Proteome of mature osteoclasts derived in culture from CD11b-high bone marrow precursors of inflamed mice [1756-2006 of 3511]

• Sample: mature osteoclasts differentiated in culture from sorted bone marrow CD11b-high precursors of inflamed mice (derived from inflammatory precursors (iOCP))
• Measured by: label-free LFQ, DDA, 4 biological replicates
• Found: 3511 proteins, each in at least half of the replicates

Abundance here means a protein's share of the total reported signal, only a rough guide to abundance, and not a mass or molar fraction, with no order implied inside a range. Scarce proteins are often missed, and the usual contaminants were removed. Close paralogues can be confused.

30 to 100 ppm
• Aars2 – Alanine--tRNA ligase, mitochondrial [Q14CH7]
• Abhd11 – sn-1-specific diacylglycerol lipase ABHD11 [Q8K4F5]
• Acp1 – Low molecular weight phosphotyrosine protein phosphatase [Q9D358]
• Afg3l1 – Mitochondrial inner membrane m-AAA protease component AFG3L1 [Q920A7]
• Agfg1 – Arf-GAP domain and FG repeat-containing protein 1 [Q8K2K6]
• Ahcyl1 – S-adenosylhomocysteine hydrolase-like protein 1 [Q80SW1]
• Akap8 – A-kinase anchor protein 8 [Q9DBR0]
• Ankh – Mineralization regulator ANKH [Q9JHZ2]
• Anp32e – Acidic leucine-rich nuclear phosphoprotein 32 family member E [P97822]
• Arhgef6 – Rho guanine nucleotide exchange factor 6 [Q8K4I3]
• Asl – Argininosuccinate lyase [Q91YI0]
• Ass1 – Argininosuccinate synthase [P16460]
• Bag6 – Large proline-rich protein BAG6 [Q9Z1R2]
• Birc6 – Dual E2 ubiquitin-conjugating enzyme/E3 ubiquitin-protein ligase BIRC6 [O88738]
• Ccdc51 – Mitochondrial potassium channel [Q3URS9]
• Cd109 – CD109 antigen [Q8R422]
• Cd84 – SLAM family member 5 [Q18PI6]
• Cers6 – Ceramide synthase 6 [Q8C172]
• Clpp – ATP-dependent Clp protease proteolytic subunit, mitochondrial [O88696]
• Cops6 – COP9 signalosome complex subunit 6 [O88545]
• Cops7a – COP9 signalosome complex subunit 7a [Q9CZ04]
• Cpped1 – Serine/threonine-protein phosphatase CPPED1 [Q8BFS6]
• Ctbp2 – C-terminal-binding protein 2 [P56546]
• Ctsl – Procathepsin L [P06797]
• Cwc15 – Spliceosome-associated protein CWC15 homolog [Q9JHS9]
• Ddrgk1 – DDRGK domain-containing protein 1 [Q80WW9]
• Dera – Deoxyribose-phosphate aldolase [Q91YP3]
• Dnajc15 – DnaJ homolog subfamily C member 15 [Q78YY6]
• Dpm1 – Dolichol-phosphate mannosyltransferase subunit 1 [O70152]
• Dpp7 – Dipeptidyl peptidase 2 [Q9ET22]
• Eif3j1/Eif3j2 – Eukaryotic translation initiation factor 3 subunit J-A [Q3UGC7]
• Eif3k – Eukaryotic translation initiation factor 3 subunit K [Q9DBZ5]
• Fahd1 – Oxaloacetate tautomerase FAHD1, mitochondrial [Q8R0F8]
• Fam3c – Protein FAM3C [Q91VU0]
• Fdps – Farnesyl pyrophosphate synthase [Q920E5]
• Fech – Ferrochelatase, mitochondrial [P22315]
• Fgd3 – FYVE, RhoGEF and PH domain-containing protein 3 [O88842]
• Gak – Cyclin-G-associated kinase [Q99KY4]
• Gatad2a – Transcriptional repressor p66 alpha [Q8CHY6]
• Gba1 – Lysosomal acid glucosylceramidase [P17439]
• Gigyf2 – GRB10-interacting GYF protein 2 [Q6Y7W8]
• Gng12 – Guanine nucleotide-binding protein G(I)/G(S)/G(O) subunit gamma-12 [Q9DAS9]
• Golga5 – Golgin subfamily A member 5 [Q9QYE6]
• Hacd3 – Very-long-chain (3R)-3-hydroxyacyl-CoA dehydratase 3 [Q8K2C9]
• Hsd17b8 – (3R)-3-hydroxyacyl-CoA dehydrogenase [P50171]
• Hypk – Huntingtin-interacting protein K [Q9CR41]
• Jagn1 – Protein jagunal homolog 1 [Q5XKN4]
• Kdm1a – Lysine-specific histone demethylase 1A [Q6ZQ88]
• Kpna2 – Importin subunit alpha-1 [P52293]
• Lims1 – LIM and senescent cell antigen-like-containing domain protein 1 [Q99JW4]
• Lypla1 – Acyl-protein thioesterase 1 [P97823]
• Map1s – Microtubule-associated protein 1S [Q8C052]
• Mcl1 – Induced myeloid leukemia cell differentiation protein Mcl-1 homolog [P97287]
• Mcm3 – DNA replication licensing factor MCM3 [P25206]
• Mcm6 – DNA replication licensing factor MCM6 [P97311]
• Mfsd12 – Major facilitator superfamily domain-containing protein 12 [Q3U481]
• Mia3 – Transport and Golgi organization protein 1 homolog [Q8BI84]
• Micos10 – MICOS complex subunit Mic10 [Q7TNS2]
• Mpc1 – Mitochondrial pyruvate carrier 1 [P63030]
• Mphosph10 – U3 small nucleolar ribonucleoprotein protein MPP10 [Q810V0]
• Mrpl2 – Large ribosomal subunit protein uL2m [Q9D773]
• Mrpl22 – Large ribosomal subunit protein uL22m [Q8BU88]
• Mrpl4 – Large ribosomal subunit protein uL4m [Q9DCU6]
• Mrpl45 – Large ribosomal subunit protein mL45 [Q9D0Q7]
• Mrpl47 – Large ribosomal subunit protein uL29m [Q8K2Y7]
• Mrpl53 – Large ribosomal subunit protein mL53 [Q9D1H8]
• Mtpap – Poly(A) RNA polymerase, mitochondrial [Q9D0D3]
• Mycbp – c-Myc-binding protein [Q9EQS3]
• Myg1 – MYG1 exonuclease [Q9JK81]
• Myo9b – Unconventional myosin-IXb [Q9QY06]
• Naa10 – N-alpha-acetyltransferase 10 [Q9QY36]
• Ncstn – Nicastrin [P57716]
• Ndufaf2 – NADH dehydrogenase [ubiquinone] 1 alpha subcomplex assembly factor 2 [Q59J78]
• Nisch – Nischarin [Q80TM9]
• Nrdc – Nardilysin [Q8BHG1]
• Nufip2 – FMR1-interacting protein NUFIP2 [Q5F2E7]
• Nup133 – Nuclear pore complex protein Nup133 [Q8R0G9]
• Oas1a – 2'-5'-oligoadenylate synthase 1A [P11928]
• Osbp – Oxysterol-binding protein 1 [Q3B7Z2]
• Oxsr1 – Serine/threonine-protein kinase OSR1 [Q6P9R2]
• Pelp1 – Proline-, glutamic acid- and leucine-rich protein 1 [Q9DBD5]
• Pgrmc2 – Membrane-associated progesterone receptor component 2 [Q80UU9]
• Pira2 – Paired-Ig-like receptor A2 [F8VQ94]
• Pla2g15 – Lysosomal phospholipase A and acyltransferase [Q8VEB4]
• Plbd2 – Putative phospholipase B-like 2 [Q3TCN2]
• Pld3 – 5'-3' exonuclease PLD3 [O35405]
• Plpbp – Pyridoxal phosphate homeostasis protein [Q9Z2Y8]
• Pom121 – Nuclear envelope pore membrane protein POM 121 [Q8K3Z9]
• Ppan – Suppressor of SWI4 1 homolog [Q91YU8]
• Ppil1 – Peptidyl-prolyl cis-trans isomerase-like 1 [Q9D0W5]
• Ppm1g – Protein phosphatase 1G [Q61074]
• Ppp1r14b – Protein phosphatase 1 regulatory subunit 14B [Q62084]
• Ppp1r21 – Protein phosphatase 1 regulatory subunit 21 [Q3TDD9]
• Prpf3 – U4/U6 small nuclear ribonucleoprotein Prp3 [Q922U1]
• Psat1 – Phosphoserine aminotransferase [Q99K85]
• Psme3 – Proteasome activator complex subunit 3 [P61290]
• Pspc1 – Paraspeckle component 1 [Q8R326]
• Pura – Transcriptional activator protein Pur-alpha [P42669]
• Pygl – Glycogen phosphorylase, liver form [Q9ET01]
• Rai14 – Ankycorbin [Q9EP71]
• Rap1a – Ras-related protein Rap-1A [P62835]
• Rbm28 – RNA-binding protein 28 [Q8CGC6]
• Rdh13 – Retinol dehydrogenase 13 [Q8CEE7]
• Renbp – N-acylglucosamine 2-epimerase [P82343]
• Rexo2 – Oligoribonuclease, mitochondrial [Q9D8S4]
• Rhot1 – Mitochondrial Rho GTPase 1 [Q8BG51]
• Rrs1 – Ribosome biogenesis regulatory protein homolog [Q9CYH6]
• Rsu1 – Ras suppressor protein 1 [Q01730]
• Sap18 – Histone deacetylase complex subunit SAP18 [O55128]
• Scamp1 – Secretory carrier-associated membrane protein 1 [Q8K021]
• Sco2 – Protein SCO2 homolog, mitochondrial [Q8VCL2]
• Sec11c – Signal peptidase complex catalytic subunit SEC11C [Q9D8V7]
• Sel1l – Protein sel-1 homolog 1 [Q9Z2G6]
• Slc7a1 – High affinity cationic amino acid transporter 1 [Q09143]
• Smarce1 – SWI/SNF-related matrix-associated actin-dependent regulator of chromatin subfamily E member 1 [O54941]
• Smchd1 – Structural maintenance of chromosomes flexible hinge domain-containing protein 1 [Q6P5D8]
• Smpd4 – Sphingomyelin phosphodiesterase 4 [Q6ZPR5]
• Snw1 – SNW domain-containing protein 1 [Q9CSN1]
• Snx9 – Sorting nexin-9 [Q91VH2]
• Son – Protein SON [Q9QX47]
• Sri – Sorcin [Q6P069]
• Srpra – Signal recognition particle receptor subunit alpha [Q9DBG7]
• Srsf10 – Serine/arginine-rich splicing factor 10 [Q9R0U0]
• Surf4 – Surfeit locus protein 4 [Q64310]
• Syne3 – Nesprin-3 [Q4FZC9]
• Synj1 – Synaptojanin-1 [Q8CHC4]
• Thoc5 – THO complex subunit 5 homolog [Q8BKT7]
• Thoc6 – THO complex subunit 6 homolog [Q5U4D9]
• Thop1 – Thimet oligopeptidase [Q8C1A5]
• Tmem33 – Transmembrane protein 33 [Q9CR67]
• Tom1 – Target of Myb1 membrane trafficking protein [O88746]
• Tor3a – Torsin-3A [Q9ER38]
• Tram1 – Translocating chain-associated membrane protein 1 [Q91V04]
• Trpm7 – Transient receptor potential cation channel subfamily M member 7 [Q923J1]
• Ubqln2 – Ubiquilin-2 [Q9QZM0]
• Uqcc1 – Ubiquinol-cytochrome c reductase complex assembly factor 1 [Q9CWU6]
• Urod – Uroporphyrinogen decarboxylase [P70697]
• Utp14a – U3 small nucleolar RNA-associated protein 14 homolog A [Q640M1]
• Vps11 – Vacuolar protein sorting-associated protein 11 homolog [Q91W86]
• Vps29 – Vacuolar protein sorting-associated protein 29 [Q9QZ88]
• Wdr46 – WD repeat-containing protein 46 [Q9Z0H1]
• Wdr7 – WD repeat-containing protein 7 [Q920I9]
• Yars2 – Tyrosine--tRNA ligase, mitochondrial [Q8BYL4]
• Ythdf2 – YTH domain-containing family protein 2 [Q91YT7]
• Zpr1 – Zinc finger protein ZPR1 [Q62384]

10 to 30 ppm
• Aagab – Alpha- and gamma-adaptin-binding protein p34 [Q8R2R3]
• Acadsb – Short/branched chain specific acyl-CoA dehydrogenase, mitochondrial [Q9DBL1]
• Alg2 – Alpha-1,3/1,6-mannosyltransferase ALG2 [Q9DBE8]
• Ap2s1 – AP-2 complex subunit sigma [P62743]
• Arf6 – ADP-ribosylation factor 6 [P62331]
• Arfgef2 – Brefeldin A-inhibited guanine nucleotide-exchange protein 2 [A2A5R2]
• Bak1 – Bcl-2 homologous antagonist/killer [O08734]
• Bcl2l13 – Bcl-2-like protein 13 [P59017]
• Bms1 – BMS1 homolog, ribosome assembly protein (Yeast) [Q6PGF5]
• Calcr – Calcitonin receptor [Q60755]
• Ccdc127 – Coiled-coil domain-containing protein 127 [Q3TC33]
• Cd9 – CD9 antigen [P40240]
• Cdipt – CDP-diacylglycerol--inositol 3-phosphatidyltransferase [Q8VDP6]
• Cenpe – Centromere-associated protein E [Q6RT24]
• Cers5 – Ceramide synthase 5 [Q9D6K9]
• Chmp2a – Charged multivesicular body protein 2a [Q9DB34]
• Chmp3 – Charged multivesicular body protein 3 [Q9CQ10]
• Chmp5 – Charged multivesicular body protein 5 [Q9D7S9]
• Cmc1 – COX assembly mitochondrial protein homolog [Q9CPZ8]
• Coa7 – Cytochrome c oxidase assembly factor 7 [Q921H9]
• Cops8 – COP9 signalosome complex subunit 8 [Q8VBV7]
• Csnk2a2 – Casein kinase II subunit alpha' [O54833]
• Cstf1 – Cleavage stimulation factor subunit 1 [Q99LC2]
• Cyba – Cytochrome b-245 light chain [Q61462]
• Cyfip2 – Cytoplasmic FMR1-interacting protein 2 [Q5SQX6]
• Cyp4v2 – Cytochrome P450 4V2 [Q9DBW0]
• Dcps – m7GpppX diphosphatase [Q9DAR7]
• Eif2b2 – Translation initiation factor eIF2B subunit beta [Q99LD9]
• Eif2b4 – Translation initiation factor eIF2B subunit delta [Q61749]
• Elac2 – Zinc phosphodiesterase ELAC protein 2 [Q80Y81]
• Elp1 – Elongator complex protein 1 [Q7TT37]
• Eml4 – Echinoderm microtubule-associated protein-like 4 [Q3UMY5]
• Eps15l1 – Epidermal growth factor receptor substrate 15-like 1 [Q60902]
• Gadd45gip1 – Large ribosomal subunit protein mL64 [Q9CR59]
• Gnl3 – Guanine nucleotide-binding protein-like 3 [Q8CI11]
• Golga4 – Golgin subfamily A member 4 [Q91VW5]
• Gtf2f2 – General transcription factor IIF subunit 2 [Q8R0A0]
• Igbp1 – Immunoglobulin-binding protein 1 [Q61249]
• Irgm1 – Immunity-related GTPase family M protein 1 [Q60766]
• Kcnab2 – Voltage-gated potassium channel subunit beta-2 [P62482]
• Lars2 – Probable leucine--tRNA ligase, mitochondrial [Q8VDC0]
• Lemd3 – Inner nuclear membrane protein Man1 [Q9WU40]
• Lsp1 – Lymphocyte-specific protein 1 [P19973]
• Luc7l3 – Luc7-like protein 3 [Q5SUF2]
• Lypla2 – Acyl-protein thioesterase 2 [Q9WTL7]
• Mcee – Methylmalonyl-CoA epimerase, mitochondrial [Q9D1I5]
• Mcm5 – DNA replication licensing factor MCM5 [P49718]
• Mdn1 – Midasin [A2ANY6]
• Micos13 – MICOS complex subunit MIC13 [Q8R404]
• Mrpl39 – Large ribosomal subunit protein mL39 [Q9JKF7]
• Mrps17 – Small ribosomal subunit protein uS17m [Q9CQE3]
• Mrps18b – Small ribosomal subunit protein mS40 [Q99N84]
• Mrps26 – Small ribosomal subunit protein mS26 [Q80ZS3]
• Ncf4 – Neutrophil cytosol factor 4 [P97369]
• Npm3 – Nucleoplasmin-3 [Q9CPP0]
• Nsmaf – Protein FAN [O35242]
• Nudt13 – NAD(P)H pyrophosphatase NUDT13, mitochondrial [Q8JZU0]
• Nutf2 – Nuclear transport factor 2 [P61971]
• Ogt – UDP-N-acetylglucosamine--peptide N-acetylglucosaminyltransferase 110 kDa subunit [Q8CGY8]
• Parvb – Beta-parvin [Q9ES46]
• Pccb – Propionyl-CoA carboxylase beta chain, mitochondrial [Q99MN9]
• Pdcd6 – Programmed cell death protein 6 [P12815]
• Phf5a – PHD finger-like domain-containing protein 5A [P83870]
• Pkn1 – Serine/threonine-protein kinase N1 [P70268]
• Plaa – Phospholipase A-2-activating protein [P27612]
• Ppp1ca – Serine/threonine-protein phosphatase PP1-alpha catalytic subunit [P62137]
• Prkar2a – cAMP-dependent protein kinase type II-alpha regulatory subunit [P12367]
• Prpf4 – U4/U6 small nuclear ribonucleoprotein Prp4 [Q9DAW6]
• Prpsap2 – Phosphoribosyl pyrophosphate synthase-associated protein 2 [Q8R574]
• Ptgr3 – Prostaglandin reductase-3 [Q8BGC4]
• Purb – Transcriptional regulator protein Pur-beta [O35295]
• Pycr3 – Pyrroline-5-carboxylate reductase 3 [Q9DCC4]
• Rab8b – Ras-related protein Rab-8B [P61028]
• Rrp9 – U3 small nucleolar RNA-interacting protein 2 [Q91WM3]
• Rtn4ip1 – NAD(P)H oxidoreductase RTN4IP1, mitochondrial [Q924D0]
• Sec23ip – SEC23-interacting protein [Q6NZC7]
• Siglec15 – SIGLEC-I [A7E1W8]
• Slc4a7 – Sodium bicarbonate cotransporter 3 [Q8BTY2]
• Smap – Small acidic protein [Q9R0P4]
• Smarcd1 – SWI/SNF-related matrix-associated actin-dependent regulator of chromatin subfamily D member 1 [Q61466]
• Spag9 – C-Jun-amino-terminal kinase-interacting protein 4 [Q58A65]
• Srsf9 – Serine/arginine-rich splicing factor 9 [Q9D0B0]
• Stub1 – E3 ubiquitin-protein ligase CHIP [Q9WUD1]
• Sumf1 – Formylglycine-generating enzyme [Q8R0F3]
• Supt5h – Transcription elongation factor SPT5 [O55201]
• Syngr2 – Synaptogyrin-2 [O55101]
• Tars2 – Threonine--tRNA ligase, mitochondrial [Q3UQ84]
• Tbk1 – Serine/threonine-protein kinase TBK1 [Q9WUN2]
• Tbl3 – Transducin beta-like protein 3 [Q8C4J7]
• Tcerg1 – Transcription elongation regulator 1 [Q8CGF7]
• Tmed4 – Transmembrane emp24 domain-containing protein 4 [Q8R1V4]
• Tomm20 – Mitochondrial import receptor subunit TOM20 homolog [Q9DCC8]
• Tpd52l2 – Tumor protein D54 [Q9CYZ2]
• Trappc11 – Trafficking protein particle complex subunit 11 [B2RXC1]
• Ttll12 – Tubulin--tyrosine ligase-like protein 12 [Q3UDE2]
• Tuba4a – Tubulin alpha-4A chain [P68368]
• Uba3 – NEDD8-activating enzyme E1 catalytic subunit [Q8C878]
• Uba5 – Ubiquitin-like modifier-activating enzyme 5 [Q8VE47]
• Ugp2 – UTP--glucose-1-phosphate uridylyltransferase [Q91ZJ5]
• Usp39 – Ubiquitin carboxyl-terminal hydrolase 39 [Q3TIX9]
• Utp20 – Small subunit processome component 20 homolog [Q5XG71]
• Vac14 – Protein VAC14 homolog [Q80WQ2]
• Wdr3 – WD repeat-containing protein 3 [Q8BHB4]
• Wdr77 – Methylosome protein WDR77 [Q99J09]
• Zc3hav1 – Zinc finger CCCH-type antiviral protein 1 [Q3UPF5]
• Zfand5 – AN1-type zinc finger protein 5 [O88878]